Plastin-3 (PLS3), Homo sapiens [P13797] (entries 1 to 254 of 1271)

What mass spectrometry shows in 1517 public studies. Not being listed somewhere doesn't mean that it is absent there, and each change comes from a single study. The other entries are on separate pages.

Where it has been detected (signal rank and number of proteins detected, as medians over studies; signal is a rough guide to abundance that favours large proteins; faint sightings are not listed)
* QBI-293 cells — no. 23 of 7000 (1 study)
* HaCaT cells (Homo sapiens with Human alphaherpesvirus 1) — no. 35 of 5800 (1 study)
* HEK293A cells — no. 34 of 4400 (1 study)
* urothelial cells — no. 46 of 7500 (1 study)
* urothelial cells (Homo sapiens with BK polyomavirus) — no. 47 of 7500 (1 study)
* organotypic epidermis — no. 45 of 6700 (1 study)
* kidney tubular epithelial cells — no. 64 of 9200 (1 study)
* HFFF-TERT fibroblasts (Homo sapiens with Vaccinia virus) — no. 60 of 6900 (2 studies, 58 to 63)
* HFFF-TERT fibroblasts — no. 60 of 6900 (2 studies, 53 to 68)
* HFFF-TERT fibroblasts (Homo sapiens with human cytomegalovirus) — no. 60 of 5800 (1 study)
* dermal lymphatic endothelial cells — no. 55 of 4600 (1 study)
* internal thoracic artery endothelial cells — no. 45 of 3000 (1 study)
* stem cell-derived cerebral organoids — no. 65 of 5600 (1 study)
* H441 cells — no. 78 of 7600 (3 studies, 51 to 740)
* ABC-1 cells — no. 52 of 3300 (1 study)
* AC16 cells (Homo sapiens with Severe acute respiratory syndrome coronavirus 2) — no. 63 of 4400 (1 study)
* iPSC-derived retinal pigment epithelium — no. 83 of 7600 (1 study)
* infrarenal aorta — no. 47 of 2300 (1 study)
* HK-2 cells (Homo sapiens with Severe acute respiratory syndrome coronavirus 2) — no. 65 of 4300 (1 study)
* lung microvascular endothelial cells — no. 67 of 4600 (1 study)
* NCI-H1568 cells — no. 84 of 7200 (1 study)
* retinal pigment epithelium — no. 84 of 7100 (1 study)
* bronchial epithelial cells (Homo sapiens with Severe acute respiratory syndrome-related coronavirus) — no. 74 of 5400 (1 study)
* LM3 cells — no. 73 of 5300 (1 study)
* coronary artery smooth muscle cells — no. 60 of 3600 (2 studies, 50 to 71)
* bronchial epithelial cells (Homo sapiens with Severe acute respiratory syndrome coronavirus 2) — no. 76 of 5400 (1 study)
* EA.hy926 cells — no. 93 of 7900 (2 studies, 62 to 120)
* brain organoids (Homo sapiens with Oropouche virus) — no. 79 of 5200 (1 study)
* BT-20 cells — no. 86 of 6000 (2 studies, 52 to 120)
* hepatic stellate cells — no. 90 of 6400 (1 study)
* fibroblasts (Homo sapiens with Murine respirovirus) — no. 97 of 7300 (1 study)
* 293T cells — no. 84 of 5400 (2 studies, 66 to 100)
* HFFF2 cells — no. 95 of 6700 (1 study)
* SEM cells — no. 100 of 8100 (1 study)
* 293T cells (Homo sapiens with Severe acute respiratory syndrome coronavirus 2) — no. 100 of 7600 (1 study)
* cervical squamous cell carcinoma cells — no. 96 of 6300 (1 study)
* hTERT RPE-1 cells — no. 100 of 7100 (3 studies, 50 to 180)
* H292 cells — no. 51 of 1700 (1 study)
* mammary epithelial and breast cancer cell lines — no. 82 of 4300 (1 study)
* placenta barrier model — no. 100 of 7000 (1 study)
* A549-hACE2 cells — no. 100 of 6700 (1 study)
* A549-hACE2 cells (Homo sapiens with Severe acute respiratory syndrome coronavirus 2) — no. 100 of 6700 (1 study)
* cartilage chondrocytes — no. 72 of 3100 (1 study)
* OECM-1 cells — no. 110 of 6700 (1 study)
* ovarian clear cell carcinoma cells — no. 100 of 6100 (1 study)
* blood outgrowth endothelial cells — no. 120 of 8300 (1 study)
* urothelial tumor cells — no. 83 of 3700 (1 study)
* BT-549 cells — no. 100 of 5900 (4 studies, 63 to 260)
* KGN cells — no. 88 of 4100 (3 studies, 43 to 110)
* bone marrow stromal cells — no. 74 of 2800 (2 studies, 73 to 74)
* SNU-423 cells — no. 110 of 6600 (1 study)
* NCI-H292 cells — no. 63 of 2000 (1 study)
* PC-3 cells — no. 110 of 5800 (10 studies, middle half 81 to 150)
* HBEC3-KT cells — no. 98 of 4600 (1 study)
* HCCLM3 cells — no. 110 of 5800 (1 study)
* HUVEC — no. 120 of 6000 (7 studies, 66 to 340)
* SW1990 cells — no. 130 of 7000 (1 study)
* stem cell-derived cardiomyocyte aggregates — no. 95 of 4000 (1 study)
* A549 cells (Homo sapiens with Simian adenovirus Y25 with Severe acute respiratory syndrome coronavirus 2) — no. 120 of 6400 (1 study)
* Expi293F cells — no. 89 of 3400 (1 study)
* osteoblasts — no. 130 of 7100 (1 study)
* cardiac fibroblasts — no. 88 of 3200 (2 studies, 82 to 95)
* meibomian gland carcinoma cells — no. 96 of 3800 (1 study)
* HEK293T cells (Homo sapiens with Severe acute respiratory syndrome coronavirus 2) — no. 120 of 5200 (1 study)
* cardiac endothelial cells — no. 150 of 8400 (1 study)
* HPNE cells — no. 110 of 4900 (1 study)
* coronary artery endothelial cells — no. 100 of 3900 (4 studies, 46 to 150)
* A549-ACE2 cells — no. 120 of 5700 (3 studies, 98 to 360)
* leukemic stem/progenitor cells — no. 140 of 7800 (1 study)
* lung endothelial cells — no. 160 of 8500 (1 study)
* A549-ACE2 cells (Homo sapiens with Severe acute respiratory syndrome coronavirus 2) — no. 130 of 5700 (3 studies, 100 to 360)
* Tig120 fibroblasts — no. 100 of 3500 (1 study)
* aortic endothelial cells — no. 130 of 6100 (2 studies, 76 to 190)
* fibroblasts (Homo sapiens with human cytomegalovirus) — no. 140 of 6600 (1 study)
* A549 cells (Homo sapiens with Influenza B virus) — no. 120 of 5300 (1 study)
* BJ-5ta cells — no. 140 of 6400 (1 study)
* MRC-5 cells (Homo sapiens with Simian adenovirus Y25 with Severe acute respiratory syndrome coronavirus 2) — no. 140 of 5900 (1 study)
* mesangial cells — no. 150 of 6800 (1 study)
* liver endothelial cells — no. 160 of 8400 (1 study)
* Hs 578T cells — no. 140 of 5600 (2 studies, 63 to 210)
* bladder cancer cell lines — no. 130 of 4900 (1 study)
* SQ20B cells — no. 100 of 3200 (1 study)
* kidney endothelial cells — no. 170 of 8500 (1 study)
* luminal progenitor cells — no. 140 of 5800 (1 study)
* HEK293T cells — no. 120 of 4500 (49 studies, middle half 81 to 220)
* synovial membrane — no. 160 of 7000 (1 study)
* A-498 cells — no. 140 of 5300 (2 studies, 110 to 170)
* SK-N-SH cells (Homo sapiens with Severe acute respiratory syndrome coronavirus 2) — no. 130 of 4600 (1 study)
* monocyte-derived macrophages — no. 150 of 5900 (3 studies, 130 to 1100)
* low-grade serous ovarian carcinoma cell lines — no. 140 of 5500 (1 study)
* Caco-2 cells (Homo sapiens with Severe acute respiratory syndrome coronavirus 2) — no. 140 of 5100 (4 studies, 120 to 580)
* LX-2 cells — no. 170 of 7300 (2 studies, 150 to 190)
* HCA2 fibroblasts — no. 87 of 2000 (1 study)
* LNCaP-abl cells — no. 85 of 1900 (1 study)
* SCC61 cells — no. 110 of 3300 (1 study)
* thoracic aorta — no. 160 of 6800 (1 study)
* 1BR3-hTERT cells — no. 170 of 7400 (1 study)
* 2102Ep cells — no. 110 of 3200 (1 study)
* mobilized peripheral blood CD34+ cells — no. 180 of 8300 (1 study)
* NCI-H2030 cells — no. 150 of 5600 (2 studies, 140 to 160)
* brain microvascular endothelial cells — no. 140 of 4900 (5 studies, 140 to 200)
* ECRF24 cells — no. 120 of 3300 (1 study)
* NCI-H1975 cells — no. 150 of 5500 (2 studies, 120 to 180)
* skin fibroblasts — no. 130 of 4100 (9 studies, middle half 110 to 580)
* bronchial epithelial cells — no. 130 of 3600 (2 studies, 72 to 180)
* brain endothelial cells — no. 200 of 8500 (1 study)
* RERF-LC-KJ cells — no. 120 of 3300 (1 study)
* SCC13 cells — no. 140 of 4400 (1 study)
* OKF6/TERT1 cells — no. 140 of 4100 (1 study)
* iris — no. 110 of 2800 (1 study)
* iPSC-derived astrocytes (Homo sapiens with JC polyomavirus) — no. 190 of 7600 (1 study)
* HPDE cells — no. 110 of 2500 (1 study)
* dental pulp stem cells — no. 140 of 4400 (1 study)
* BT12 cells — no. 110 of 2400 (1 study)
* aortic smooth muscle cells — no. 160 of 5300 (1 study)
* A549 cells (Homo sapiens with Severe acute respiratory syndrome coronavirus 2) — no. 140 of 4100 (4 studies, 110 to 310)
* LM2 cells — no. 200 of 7400 (1 study)
* 92-1 cells — no. 120 of 2900 (1 study)
* QH cells — no. 140 of 3500 (1 study)
* kidney tubulointerstitium — no. 190 of 6800 (1 study)
* renal proximal tubular epithelial cells — no. 200 of 7500 (1 study)
* lentoid bodies — no. 220 of 8700 (1 study)
* NCI-H1650 cells — no. 130 of 3300 (1 study)
* midbrain organoids — no. 180 of 6300 (1 study)
* bone marrow mesenchymal stromal cells — no. 160 of 4800 (2 studies, 120 to 200)
* urothelial tumoroids — no. 150 of 3800 (1 study)
* testicular peritubular cells — no. 120 of 2600 (2 studies, 76 to 160)
* hTERT-BJ-5ta fibroblasts — no. 120 of 2300 (1 study)
* HaCaT cells — no. 110 of 2200 (10 studies, middle half 96 to 170)
* BxPC-3 cells — no. 130 of 2800 (4 studies, 120 to 140)
* renal proximal tubular epithelial cells (Homo sapiens with BK polyomavirus) — no. 210 of 7500 (1 study)
* MRC-5 cells — no. 150 of 3500 (3 studies, 130 to 260)
* cancer-associated fibroblasts — no. 200 of 6700 (2 studies, 140 to 270)
* A549 cells — no. 190 of 6200 (33 studies, middle half 120 to 260)
* bone marrow stromal stem cells — no. 150 of 3700 (1 study)
* umbilical vein endothelial cells — no. 160 of 4100 (6 studies, 110 to 240)
* endothelial cells — no. 130 of 2700 (2 studies, 42 to 220)
* SaOS-2 cells — no. 190 of 5400 (2 studies, 160 to 210)
* valve interstitial cells — no. 220 of 7600 (1 study)
* SiHa cells (Homo sapiens with Human papillomavirus type 16) — no. 160 of 3900 (1 study)
* endothelial colony forming cells — no. 240 of 8300 (1 study)
* brown adipocytes — no. 140 of 3100 (1 study)
* bone marrow mesenchymal stem cells — no. 160 of 4000 (3 studies, 140 to 300)
* Huh7 xenograft tumor (Homo sapiens with Mus musculus) — no. 170 of 4400 (1 study)
* WI-38 cells — no. 130 of 2500 (1 study)
* H226 cells — no. 150 of 3100 (1 study)
* amnion — no. 120 of 2100 (1 study)
* N/TERT keratinocytes — no. 180 of 4700 (1 study)
* MFM223 and MDA-MB-231 cells — no. 230 of 6900 (1 study)
* astrocytes (Homo sapiens with Severe acute respiratory syndrome coronavirus 2) — no. 200 of 5600 (1 study)
* HEK293 cells — no. 200 of 5300 (54 studies, middle half 130 to 310)
* epidermis of skin equivalent — no. 170 of 3700 (1 study)
* foreskin fibroblasts — no. 150 of 3000 (3 studies, 84 to 210)
* trophectoderm stem cells — no. 150 of 3000 (1 study)
* RPE1 cells — no. 150 of 3000 (6 studies, 95 to 420)
* podocytes — no. 140 of 2700 (2 studies, 130 to 160)
* epidermis — no. 120 of 1900 (3 studies, 110 to 140)
* ACH-3P cells — no. 140 of 2600 (1 study)
* pancreatic ductal adenocarcinoma cells — no. 110 of 1400 (1 study)
* A549 cells (Homo sapiens with Human adenovirus C serotype 5) — no. 210 of 5600 (1 study)
* cultured breast cell line — no. 240 of 6900 (1 study)
* lung tumor — no. 200 of 4700 (5 studies, 120 to 290)
* liver sinusoidal endothelial cells — no. 240 of 6800 (1 study)
* HEK293T cells (Homo sapiens with Human immunodeficiency virus 1) — no. 81 of 800 (1 study)
* DKFZ-BT40 cells — no. 220 of 5600 (1 study)
* A549 cells (Homo sapiens with Influenza A virus) — no. 240 of 7100 (4 studies, 220 to 540)
* MDA-MB-468 cells — no. 220 of 5600 (5 studies, 100 to 390)
* epidermal keratinocytes — no. 160 of 2900 (3 studies, 130 to 400)
* head and neck squamous cell carcinoma tumor — no. 280 of 9200 (1 study)
* skin organoid epidermis — no. 240 of 7100 (1 study)
* pericytes (Homo sapiens with Human immunodeficiency virus 1 with Severe acute respiratory syndrome coronavirus 2) — no. 240 of 6500 (1 study)
* AsPC-1 cells — no. 180 of 4000 (3 studies, 110 to 200)
* keratinocytes — no. 180 of 4000 (5 studies, 66 to 310)
* pancreatic stellate cells — no. 150 of 2600 (2 studies, 71 to 230)
* ARPE-19 cells — no. 240 of 6600 (2 studies, 90 to 390)
* dermal microvascular endothelial cells — no. 240 of 6700 (2 studies, 80 to 400)
* pericytes (Homo sapiens with Severe acute respiratory syndrome coronavirus 2) — no. 240 of 6500 (1 study)
* WM239A cells — no. 250 of 7200 (1 study)
* iPSC-derived myoblasts — no. 230 of 5700 (1 study)
* glomerulus — no. 110 of 1400 (5 studies, 71 to 270)
* HFFF2 cells (Homo sapiens with Human betaherpesvirus 5) — no. 250 of 6800 (1 study)
* dermal fibroblasts — no. 220 of 5300 (10 studies, middle half 190 to 320)
* pancreatic tumor — no. 220 of 5100 (4 studies, 190 to 250)
* skeletal muscle myotubes — no. 180 of 3400 (2 studies, 90 to 270)
* K029A cells — no. 250 of 6600 (1 study)
* RCC4 cells — no. 240 of 6300 (1 study)
* glomeruli — no. 180 of 3400 (2 studies, 170 to 190)
* carotid artery — no. 110 of 1200 (2 studies, 46 to 170)
* HFF-1 cells (Homo sapiens with Human betaherpesvirus 5) — no. 220 of 5100 (1 study)
* cholangiocytes — no. 270 of 7500 (1 study)
* mesenchymal stem cells — no. 220 of 4800 (4 studies, 86 to 1000)
* PNT1A cells — no. 230 of 5300 (1 study)
* PANC-1 and stellate cell co-culture — no. 150 of 2200 (1 study)
* NCH82 cells — no. 160 of 2600 (1 study)
* osteosarcoma cells — no. 270 of 7100 (1 study)
* BeWo b30 cells — no. 200 of 4000 (1 study)
* hCMEC/D3 cells — no. 240 of 5500 (2 studies, 220 to 260)
* carotid atherosclerotic plaque — no. 180 of 3000 (2 studies, 43 to 310)
* iPS cells — no. 190 of 3400 (5 studies, 120 to 660)
* femoral artery — no. 200 of 3600 (1 study)
* AC16 cells — no. 260 of 6500 (2 studies, 250 to 270)
* choroid plexus organoids — no. 260 of 6300 (1 study)
* SGBS preadipocytes — no. 170 of 2600 (1 study)
* HFFF-TERT fibroblasts (Homo sapiens with Human betaherpesvirus 5) — no. 270 of 7000 (2 studies, 240 to 300)
* HUVEC-CS cells — no. 250 of 5900 (1 study)
* JSQ-3 cells — no. 190 of 3300 (1 study)
* cytotrophoblast progenitor cells — no. 180 of 2900 (1 study)
* Hs68 cells — no. 110 of 1200 (1 study)
* articular chondrocytes — no. 210 of 4000 (2 studies, 200 to 220)
* SKOV3-IP1 cells — no. 260 of 6300 (1 study)
* HGEK-16 gingival keratinocytes (Homo sapiens with Aggregatibacter actinomycetemcomitans) — no. 190 of 3300 (1 study)
* Caco-2 cells — no. 230 of 4500 (7 studies, 110 to 820)
* GSC456 glioblastoma stem cells — no. 280 of 7000 (1 study)
* uterine fluid — no. 170 of 2400 (1 study)
* astrocytes (Homo sapiens with Human immunodeficiency virus 1 with Severe acute respiratory syndrome coronavirus 2) — no. 250 of 5600 (1 study)
* HCC827 cells — no. 230 of 4500 (2 studies, 200 to 260)
* HGEK-16 gingival keratinocytes (Homo sapiens with Aggregatibacter aphrophilus) — no. 200 of 3300 (1 study)
* fibroblasts — no. 260 of 5700 (6 studies, 82 to 670)
* MEL202 R625G-DEG cells — no. 300 of 7900 (1 study)
* PC-3 and PC-3M cells — no. 180 of 2600 (1 study)
* blood neutrophils — no. 220 of 4100 (3 studies, 90 to 700)
* GAMG cells — no. 290 of 7000 (2 studies, 250 to 340)
* U251 cells — no. 260 of 5400 (3 studies, 87 to 600)
* WPMY-1 cells — no. 190 of 3100 (1 study)
* NT2-D1 cells — no. 240 of 4800 (1 study)
* oral squamous cell carcinoma tissue — no. 140 of 1700 (1 study)
* testis — no. 270 of 5700 (1 study)
* T24 cells — no. 230 of 4400 (4 studies, 130 to 1200)
* HGEK-16 gingival keratinocytes (Homo sapiens with Aggregatibacter aphrophilus with Aggregatibacter actinomycetemcomitans) — no. 200 of 3300 (1 study)
* SF188 cells — no. 190 of 2800 (1 study)
* vagina (microbial community with Homo sapiens) — no. 81 of 520 (1 study)
* THP-1 macrophages (Homo sapiens with Vaccinia virus) — no. 300 of 7200 (1 study)
* pleura — no. 270 of 5500 (1 study)
* MDA-MB-415 cells — no. 230 of 4000 (1 study)
* pancreatic neuroendocrine neoplasm — no. 300 of 7000 (1 study)
* HFF-1 cells (Homo sapiens with Monkeypox virus) — no. 200 of 3000 (1 study)
* HEK293 Flp-In cells — no. 330 of 8400 (1 study)
* naive pluripotent stem cells — no. 240 of 4300 (1 study)
* N/TERT-1 keratinocytes — no. 310 of 6900 (1 study)
* HCC38 cells — no. 120 of 960 (1 study)
* SD-1 cells — no. 290 of 5700 (1 study)
* SiHa cells — no. 150 of 1400 (1 study)
* trophectoderm-like cells — no. 360 of 8600 (1 study)
* endometrial stromal cells — no. 140 of 1300 (1 study)
* LPS141 cells — no. 320 of 6600 (1 study)
* ocular surface — no. 160 of 1600 (1 study)
* pericytes — no. 320 of 6500 (1 study)
* esophagus — no. 210 of 2800 (6 studies, 100 to 600)
* Hs 766T cells — no. 200 of 2400 (2 studies, 160 to 240)
* DU145 cells — no. 320 of 6200 (2 studies, 260 to 380)
* pancreatic tumor stroma — no. 180 of 1900 (1 study)
* skin — no. 220 of 2900 (13 studies, middle half 130 to 280)
* embryonic stem cells — no. 340 of 7100 (6 studies, 120 to 830)
* UPMD2 cells — no. 230 of 3200 (1 study)